## Glucose-6-phosphate isomerase (5577095), Aedes aegypti

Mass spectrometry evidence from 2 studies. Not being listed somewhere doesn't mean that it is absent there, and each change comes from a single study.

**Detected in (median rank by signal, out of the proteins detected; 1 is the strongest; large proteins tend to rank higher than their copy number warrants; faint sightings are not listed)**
testis (Aedes aegypti with Wolbachia pipientis); #190 of 2400 (1 study)
embryo (Aedes aegypti with Wolbachia pipientis); #140 of 1000 (1 study)
Aag-2 cells; #240 of 1400 (1 study)
Aag-2 cells (Aedes aegypti with Chikungunya virus); #240 of 1300 (1 study)